Title: RCN2 (Reticulocalbin-2 isoform a), Callithrix jacchus

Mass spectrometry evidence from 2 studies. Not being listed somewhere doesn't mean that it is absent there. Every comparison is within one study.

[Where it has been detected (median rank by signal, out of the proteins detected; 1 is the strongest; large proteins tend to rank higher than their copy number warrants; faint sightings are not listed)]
  testis: #570 of 2500 (1 study)
  testicular peritubular cells: #1500 of 2200 (1 study)

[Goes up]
  bleomycin (25 µg/ml, 24 h, analysed after 10 days) vs DMSO vehicle [immortalized marmoset testicular peritubular cells (iMKTPC) in culture]: 2.1× (n=4)